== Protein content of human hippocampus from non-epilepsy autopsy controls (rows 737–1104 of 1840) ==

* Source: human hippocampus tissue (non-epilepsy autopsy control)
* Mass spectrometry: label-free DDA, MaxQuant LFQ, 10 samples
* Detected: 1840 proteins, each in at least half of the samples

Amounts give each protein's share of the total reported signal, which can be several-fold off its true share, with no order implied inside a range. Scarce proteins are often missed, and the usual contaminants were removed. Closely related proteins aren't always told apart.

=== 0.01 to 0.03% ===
* A2M – Alpha-2-macroglobulin
* ABHD10 – Palmitoyl-protein thioesterase ABHD10, mitochondrial
* ABI2 – Abl interactor 2
* ABLIM2 – Actin-binding LIM protein 2
* ABR – Active breakpoint cluster region-related protein
* ABRACL – Costars family protein ABRACL
* ACAA2 – 3-ketoacyl-CoA thiolase, mitochondrial
* ACAT2 – Acetyl-CoA acetyltransferase, cytosolic
* ACBD7 – Acyl-CoA-binding domain-containing protein 7
* ACLY – ATP-citrate synthase
* ACOT1/ACOT2 – Acyl-coenzyme A thioesterase 1
* ACTR1B – Beta-centractin
* ACTR3B – Actin-related protein 3B
* ADAM23 – Disintegrin and metalloproteinase domain-containing protein 23
* ADAR – Double-stranded RNA-specific adenosine deaminase
* AFG3L2 – Mitochondrial inner membrane m-AAA protease component AFG3L2
* AHSA1 – Activator of 90 kDa heat shock protein ATPase homolog 1
* AIFM1 – Apoptosis-inducing factor 1, mitochondrial
* AK5 – Adenylate kinase isoenzyme 5
* AKR1A1 – Aldo-keto reductase family 1 member A1
* ALAD – Delta-aminolevulinic acid dehydratase
* ALCAM – CD166 antigen
* ALDH1A1 – Aldehyde dehydrogenase 1A1
* ANP32A – Acidic leucine-rich nuclear phosphoprotein 32 family member A
* ANXA7 – Annexin A7
* AP2S1 – AP-2 complex subunit sigma
* AP3D1 – AP-3 complex subunit delta-1
* APEH – Acylamino-acid-releasing enzyme
* APMAP – Adipocyte plasma membrane-associated protein
* APOA2 – Apolipoprotein A-II
* APP – Amyloid-beta precursor protein
* AQP1 – Aquaporin-1
* ARF5 – ADP-ribosylation factor 5
* ARL3 – ADP-ribosylation factor-like protein 3
* ARL6IP5 – PRA1 family protein 3
* ARL8A – ADP-ribosylation factor-like protein 8A
* ARPC5 – Actin-related protein 2/3 complex subunit 5
* ARPC5L – Actin-related protein 2/3 complex subunit 5-like protein
* ASRGL1 – Isoaspartyl peptidase/L-asparaginase
* ATAD3A – ATPase family AAA domain-containing protein 3A
* ATIC – Bifunctional purine biosynthesis protein ATIC
* ATL1 – Atlastin-1
* ATOX1 – Copper transport protein ATOX1
* ATP6V1D – V-type proton ATPase subunit D
* B2M – Beta-2-microglobulin
* BAIAP2 – BAR/IMD domain-containing adapter protein 2
* BCAP31 – B-cell receptor-associated protein 31
* BRK1 – Protein BRICK1
* CACYBP – Calcyclin-binding protein
* CALB2 – Calretinin
* CAMK2G – Calcium/calmodulin-dependent protein kinase type II subunit gamma
* CAMK4 – Calcium/calmodulin-dependent protein kinase type IV
* CAPZA1 – F-actin-capping protein subunit alpha-1
* CARS1 – Cysteine--tRNA ligase, cytoplasmic
* CD200 – OX-2 membrane glycoprotein
* CD44 – CD44 antigen
* CDC37 – Hsp90 co-chaperone Cdc37
* CDC42EP4 – Cdc42 effector protein 4
* CFL2 – Cofilin-2
* CHMP4B – Charged multivesicular body protein 4b
* CLASP2 – CLIP-associating protein 2
* CMPK1 – UMP-CMP kinase
* Complex – Complex I-B16.6
* COPS5 – COP9 signalosome complex subunit 5
* COX7A2L – Cytochrome c oxidase subunit 7A2-like, mitochondrial
* CPNE4 – Copine-4
* CROCC – Rootletin
* CSNK2A1/CSNK2A3 – Casein kinase II subunit alpha
* CSNK2B – Casein kinase II subunit beta
* CTBP1 – C-terminal-binding protein 1
* CTNND2 – Catenin delta-2
* CTSB – Cathepsin B
* CTTN – Src substrate cortactin
* CUTA – Protein CutA
* DBNL – Drebrin-like protein
* DBT – Lipoamide acyltransferase component of branched-chain alpha-keto acid dehydrogenase complex, mitochondrial
* DCLK2 – Serine/threonine-protein kinase DCLK2
* DCTN1 – Dynactin subunit 1
* DENR – Density-regulated protein
* DGLUCY – D-glutamate cyclase, mitochondrial
* DLG3 – Disks large homolog 3
* DMXL2 – DmX-like protein 2
* DNAJA2 – DnaJ homolog subfamily A member 2
* DNAJB2 – DnaJ homolog subfamily B member 2
* DUSP3 – Dual specificity protein phosphatase 3
* DYNC1LI1 – Cytoplasmic dynein 1 light intermediate chain 1
* DYNLRB1 – Dynein light chain roadblock-type 1
* ECH1 – Delta(3,5)-Delta(2,4)-dienoyl-CoA isomerase, mitochondrial
* EEF1D – Elongation factor 1-delta
* EFHD2 – EF-hand domain-containing protein D2
* EHD1 – EH domain-containing protein 1
* ELOB – Elongin-B
* ELOC – Elongin-C
* ENDOD1 – Endonuclease domain-containing 1 protein
* EPN1 – Epsin-1
* ERC2 – ERC protein 2
* ERMN – Ermin
* ERP29 – Endoplasmic reticulum resident protein 29
* ERP44 – Endoplasmic reticulum resident protein 44
* FAHD1 – Oxaloacetate tautomerase FAHD1, mitochondrial
* FARSA – Phenylalanine--tRNA ligase alpha subunit
* FECH – Ferrochelatase, mitochondrial
* FGG – Fibrinogen gamma chain
* FKBP4 – Peptidyl-prolyl cis-trans isomerase FKBP4
* FLOT1 – Flotillin-1
* FN3K – Fructosamine-3-kinase
* GABARAPL2 – Gamma-aminobutyric acid receptor-associated protein-like 2
* GARS1 – Glycine--tRNA ligase
* GGCT – Gamma-glutamylcyclotransferase
* GLTP – Glycolipid transfer protein
* GNAS – Guanine nucleotide-binding protein G(s) subunit alpha isoforms XLas
* GNAZ – Guanine nucleotide-binding protein G(z) subunit alpha
* GPD1L – Glycerol-3-phosphate dehydrogenase 1-like protein
* GPHN – Gephyrin
* GPRIN1 – G protein-regulated inducer of neurite outgrowth 1
* GPX4 – Phospholipid hydroperoxide glutathione peroxidase GPX4
* GRB2 – Growth factor receptor-bound protein 2
* GRIN2B – Glutamate receptor ionotropic, NMDA 2B
* GSS – Glutathione synthetase
* GSTM1 – Glutathione S-transferase Mu 1
* GSTM3 – Glutathione S-transferase Mu 3
* GSTO1 – Glutathione S-transferase omega-1
* GUK1 – Guanylate kinase
* H2AZ2/H2AZ1 – Histone H2A.V
* HAPLN1 – Hyaluronan and proteoglycan link protein 1
* HAPLN2 – Hyaluronan and proteoglycan link protein 2
* HDHD2 – Haloacid dehalogenase-like hydrolase domain-containing protein 2
* HEBP1 – Heme-binding protein 1
* HIBCH – 3-hydroxyisobutyryl-CoA hydrolase, mitochondrial
* HINT2 – Adenosine 5'-monophosphoramidase HINT2
* HMOX2 – Heme oxygenase 2
* HNRNPA0 – Heterogeneous nuclear ribonucleoprotein A0
* HNRNPA1/HNRNPA1L2/HNRNPA1L3 – Heterogeneous nuclear ribonucleoprotein A1
* HNRNPDL – Heterogeneous nuclear ribonucleoprotein D-like
* HNRNPH1 – Heterogeneous nuclear ribonucleoprotein H
* HNRNPK – Heterogeneous nuclear ribonucleoprotein K
* HNRNPL – Heterogeneous nuclear ribonucleoprotein L
* HNRNPU – Heterogeneous nuclear ribonucleoprotein U
* HP/HPR – Haptoglobin
* HPCAL4 – Hippocalcin-like protein 4
* HSD17B10 – 3-hydroxyacyl-CoA dehydrogenase type-2
* HYOU1 – Hypoxia up-regulated protein 1
* IARS2 – Isoleucine--tRNA ligase, mitochondrial
* IDH3G – Isocitrate dehydrogenase [NAD] subunit gamma, mitochondrial
* IGHA1 – Immunoglobulin heavy constant alpha 1
* IGHG2 – Immunoglobulin heavy constant gamma 2
* IQSEC1 – IQ motif and SEC7 domain-containing protein 1
* IRGQ – Immunity-related GTPase family Q protein
* IST1 – IST1 homolog
* JPT1 – Jupiter microtubule associated homolog 1
* KBTBD11 – Kelch repeat and BTB domain-containing protein 11
* KCNAB2 – Voltage-gated potassium channel subunit beta-2
* KHDRBS1 – KH domain-containing, RNA-binding, signal transduction-associated protein 1
* KIF21A – Kinesin-like protein KIF21A
* KIF2A – Kinesin-like protein KIF2A
* KPNA3 – Importin subunit alpha-4
* KRAS – GTPase KRas
* KTN1 – Kinectin
* KYAT3 – Kynurenine--oxoglutarate transaminase 3
* L1CAM – Neural cell adhesion molecule L1
* LAP3 – Cytosol aminopeptidase
* LHPP – Phospholysine phosphohistidine inorganic pyrophosphate phosphatase
* LIN7C – Protein lin-7 homolog C
* LMNA – Prelamin-A/C
* LRRC57 – Leucine-rich repeat-containing protein 57
* LRRC7 – Leucine-rich repeat-containing protein 7
* LTA4H – Leukotriene A-4 hydrolase
* LYNX1 – Ly-6/neurotoxin-like protein 1
* MACROH2A1/MACROH2A2 – Core histone macro-H2A.1
* MARCKSL1 – MARCKS-related protein
* MAT2A – S-adenosylmethionine synthase isoform type-2
* MCTS2/MCTS1 – Malignant T-cell-amplified sequence 2
* ME1 – NADP-dependent malic enzyme
* ME2 – NAD-dependent malic enzyme, mitochondrial
* MTHFD1 – C-1-tetrahydrofolate synthase, cytoplasmic
* NAMPT – Nicotinamide phosphoribosyltransferase
* NAP1L4 – Nucleosome assembly protein 1-like 4
* NAXD – ATP-dependent (S)-NAD(P)H-hydrate dehydratase
* NAXE – NAD(P)H-hydrate epimerase
* NCALD – Neurocalcin-delta
* NCEH1 – Neutral cholesterol ester hydrolase 1
* NCKAP1 – Nck-associated protein 1
* NCL – Nucleolin
* NDRG3 – Protein NDRG3
* NDUFA13 – NADH dehydrogenase [ubiquinone] 1 alpha subcomplex subunit 13
* NDUFB5 – NADH dehydrogenase [ubiquinone] 1 beta subcomplex subunit 5, mitochondrial
* NDUFB7 – NADH dehydrogenase [ubiquinone] 1 beta subcomplex subunit 7
* NDUFS2 – NADH dehydrogenase [ubiquinone] iron-sulfur protein 2, mitochondrial
* NDUFS3 – NADH dehydrogenase [ubiquinone] iron-sulfur protein 3, mitochondrial
* NDUFS5 – NADH dehydrogenase [ubiquinone] iron-sulfur protein 5
* NDUFS7 – NADH dehydrogenase [ubiquinone] iron-sulfur protein 7, mitochondrial
* NDUFS8 – NADH dehydrogenase [ubiquinone] iron-sulfur protein 8, mitochondrial
* NDUFV3 – NADH dehydrogenase [ubiquinone] flavoprotein 3, mitochondrial
* NECTIN1 – Nectin-1
* NFS1 – Cysteine desulfurase
* NIPSNAP3A – Protein NipSnap homolog 3A
* NQO2 – Ribosyldihydronicotinamide dehydrogenase [quinone]
* NRN1 – Neuritin
* NRXN3 – Neurexin-3
* NT5DC3 – 5'-nucleotidase domain-containing protein 3
* NTM – Neurotrimin
* NUCKS1 – Nuclear ubiquitous casein and cyclin-dependent kinase substrate 1
* NUDC – Nuclear migration protein nudC
* OGT – UDP-N-acetylglucosamine--peptide N-acetylglucosaminyltransferase 110 kDa subunit
* OLFM1 – Noelin
* OXR1 – Oxidation resistance protein 1
* PABPC1 – Polyadenylate-binding protein 1
* PADI2 – Protein-arginine deiminase type-2
* PAICS – Bifunctional phosphoribosylaminoimidazole carboxylase/phosphoribosylaminoimidazole succinocarboxamide synthetase
* PC – Pyruvate carboxylase, mitochondrial
* PCBP2 – Poly(rC)-binding protein 2
* PCCA – Propionyl-CoA carboxylase alpha chain, mitochondrial
* PCP4 – Calmodulin regulator protein PCP4
* PDCD6IP – Programmed cell death 6-interacting protein
* PDE2A – cGMP-dependent 3',5'-cyclic phosphodiesterase
* PDHX – Pyruvate dehydrogenase protein X component, mitochondrial
* PDIA6 – Protein disulfide-isomerase A6
* PDXK – Pyridoxal kinase
* PEPD – Xaa-Pro dipeptidase
* PFDN1 – Prefoldin subunit 1
* PFDN2 – Prefoldin subunit 2
* PHF24 – PHD finger protein 24
* PI4KA – Phosphatidylinositol 4-kinase alpha
* PIP4K2B – Phosphatidylinositol 5-phosphate 4-kinase type-2 beta
* PITPNB – Phosphatidylinositol transfer protein beta isoform
* PLCB1 – 1-phosphatidylinositol 4,5-bisphosphate phosphodiesterase beta-1
* PLPBP – Pyridoxal phosphate homeostasis protein
* PNPO – Pyridoxine-5'-phosphate oxidase
* PPIL1 – Peptidyl-prolyl cis-trans isomerase-like 1
* PPME1 – Protein phosphatase methylesterase 1
* PPP1CB – Serine/threonine-protein phosphatase PP1-beta catalytic subunit
* PPP1R14A – Protein phosphatase 1 regulatory subunit 14A
* PPP1R7 – Protein phosphatase 1 regulatory subunit 7
* PPP2R2A/PPP2R2D – Serine/threonine-protein phosphatase 2A 55 kDa regulatory subunit B alpha isoform
* PPP2R5D – Serine/threonine-protein phosphatase 2A 56 kDa regulatory subunit delta isoform
* PPP5C – Serine/threonine-protein phosphatase 5
* PREP – Prolyl endopeptidase
* PRKACA – cAMP-dependent protein kinase catalytic subunit alpha
* PRKACB – cAMP-dependent protein kinase catalytic subunit beta
* PRKAR1A – cAMP-dependent protein kinase type I-alpha regulatory subunit
* PRKAR2A – cAMP-dependent protein kinase type II-alpha regulatory subunit
* PRKCB – Protein kinase C beta type
* PSAP – Prosaposin
* PSMA1 – Proteasome subunit alpha type-1
* PSMA3 – Proteasome subunit alpha type-3
* PSMA7/PSMA8 – Proteasome subunit alpha type-7
* PSMB1 – Proteasome subunit beta type-1
* PSMB2 – Proteasome subunit beta type-2
* PSMB5 – Proteasome subunit beta type-5
* PSMB6 – Proteasome subunit beta type-6
* PSMC3 – 26S proteasome regulatory subunit 6A
* PSMC6 – 26S proteasome regulatory subunit 10B
* PSMD4 – 26S proteasome non-ATPase regulatory subunit 4
* PTGR1 – Prostaglandin reductase 1
* PTK2B – Protein-tyrosine kinase 2-beta
* PTMA – Prothymosin alpha
* PTPN11 – Tyrosine-protein phosphatase non-receptor type 11
* PTPN23 – Tyrosine-protein phosphatase non-receptor type 23
* PTPRS – Receptor-type tyrosine-protein phosphatase S
* PTRHD1 – Putative peptidyl-tRNA hydrolase PTRHD1
* RAB1B/RAB1C – Ras-related protein Rab-1B
* RAB5B – Ras-related protein Rab-5B
* RAB5C – Ras-related protein Rab-5C
* RAB6B – Ras-related protein Rab-6B
* RAP2A/RAP2C – Ras-related protein Rap-2a
* RAP2B – Ras-related protein Rap-2b
* RBP1 – Retinol-binding protein 1
* RCN1 – Reticulocalbin-1
* RDX – Radixin
* ROCK2 – Rho-associated protein kinase 2
* RPH3A – Rabphilin-3A
* RPL10A – Large ribosomal subunit protein uL1
* RPL12 – Large ribosomal subunit protein uL11
* RPL13 – Large ribosomal subunit protein eL13
* RPL23A – Large ribosomal subunit protein uL23
* RPL24 – Large ribosomal subunit protein eL24
* RPL3 – Large ribosomal subunit protein uL3
* RPL4 – Large ribosomal subunit protein uL4
* RPL5 – Large ribosomal subunit protein uL18
* RPL6 – Large ribosomal subunit protein eL6
* RPS11 – Small ribosomal subunit protein uS17
* RPS12 – Small ribosomal subunit protein eS12
* RPS19 – Small ribosomal subunit protein eS19
* RPS2 – Small ribosomal subunit protein uS5
* RPS20 – Small ribosomal subunit protein uS10
* RPS21 – Small ribosomal subunit protein eS21
* RPS27 – Small ribosomal subunit protein eS27
* RPS3A – Small ribosomal subunit protein eS1
* RPS4X/RPS4Y2/RPS4Y1 – Small ribosomal subunit protein eS4, X isoform
* RPS6 – Small ribosomal subunit protein eS6
* RPS9 – Small ribosomal subunit protein uS4
* RPSA – Small ribosomal subunit protein uS2
* RTCB – RNA-splicing ligase RtcB homolog
* SAMM50 – Sorting and assembly machinery component 50 homolog
* SCG2 – Secretogranin-2
* SCG3 – Secretogranin-3
* SCN2B – Sodium channel regulatory subunit beta-2
* SELENBP1 – Methanethiol oxidase
* SGTA – Small glutamine-rich tetratricopeptide repeat-containing protein alpha
* SH3BGRL – Adapter SH3BGRL
* SH3GL3 – Endophilin-A3
* SHTN1 – Shootin-1
* SLC1A4 – Neutral amino acid transporter A
* SLC25A5 – ADP/ATP translocase 2
* SLC4A4 – Electrogenic sodium bicarbonate cotransporter 1
* SLC6A17 – Sodium-dependent neutral amino acid transporter SLC6A17
* SLC8A1 – Sodium/calcium exchanger 1
* SLIRP – SRA stem-loop-interacting RNA-binding protein, mitochondrial
* SNTA1 – Alpha-1-syntrophin
* SNX2 – Sorting nexin-2
* SNX3 – Sorting nexin-3
* SRSF3 – Serine/arginine-rich splicing factor 3
* STX7 – Syntaxin-7
* STXBP5 – Syntaxin-binding protein 5
* SUB1 – Activated RNA polymerase II transcriptional coactivator p15
* SUGT1 – Protein SGT1 homolog
* SVIP – Small VCP/p97-interacting protein
* SYNCRIP – Heterogeneous nuclear ribonucleoprotein Q
* TAF15 – TATA-binding protein-associated factor 2N
* TECR – Very-long-chain enoyl-CoA reductase
* TFG – Protein TFG
* TIMM10 – Mitochondrial import inner membrane translocase subunit Tim10
* TJP2 – Tight junction protein 2
* TLN2 – Talin-2
* TMEM30A – Cell cycle control protein 50A
* TOM1L2 – TOM1-like protein 2
* TPP1 – Tripeptidyl-peptidase 1
* TRAP1 – Heat shock protein 75 kDa, mitochondrial
* TSC22D1/TSC22D2 – TSC22 domain family protein 1
* TSPAN7 – Tetraspanin-7
* TTR – Transthyretin
* TWF2 – Twinfilin-2
* TXNDC17 – Thioredoxin domain-containing protein 17
* UBE2L3/UBE2L5 – Ubiquitin-conjugating enzyme E2 L3
* UBE2M – NEDD8-conjugating enzyme Ubc12
* UBXN6 – UBX domain-containing protein 6
* UCHL3 – Ubiquitin carboxyl-terminal hydrolase isozyme L3
* UGP2 – UTP--glucose-1-phosphate uridylyltransferase
* USO1 – General vesicular transport factor p115
* USP14 – Ubiquitin carboxyl-terminal hydrolase 14
* VPS29 – Vacuolar protein sorting-associated protein 29
* VPS4A – Vacuolar protein sorting-associated protein 4A
* WASL – Actin nucleation-promoting factor WASL
* WBP2 – WW domain-binding protein 2
* WDR44 – WD repeat-containing protein 44
* YARS1 – Tyrosine--tRNA ligase, cytoplasmic

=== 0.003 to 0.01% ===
* CALB1 – Calbindin
* EPS15L1 – Epidermal growth factor receptor substrate 15-like 1
* GET3 – ATPase GET3
* GNG3 – Guanine nucleotide-binding protein G(I)/G(S)/G(O) subunit gamma-3
* KGD4 – Alpha-ketoglutarate dehydrogenase component 4
* LRPPRC – Leucine-rich PPR motif-containing protein, mitochondrial
* MYO1D – Unconventional myosin-Id
* NAGK – N-acetyl-D-glucosamine kinase
* NEBL – Nebulette
* NECAP1 – Adaptin ear-binding coat-associated protein 1
* PCLO – Protein piccolo
* PLXNA4 – Plexin-A4
* PPM1H – Protein phosphatase 1H
* PSMD13 – 26S proteasome non-ATPase regulatory subunit 13
* PSMD7 – 26S proteasome non-ATPase regulatory subunit 7
* PTMS – Parathymosin
* RAB18 – Ras-related protein Rab-18
* RPL9 – Large ribosomal subunit protein uL6
* SLC12A5 – Solute carrier family 12 member 5
* TPD52L2 – Tumor protein D54
* VBP1 – Prefoldin subunit 3
* VTA1 – Vacuolar protein sorting-associated protein VTA1 homolog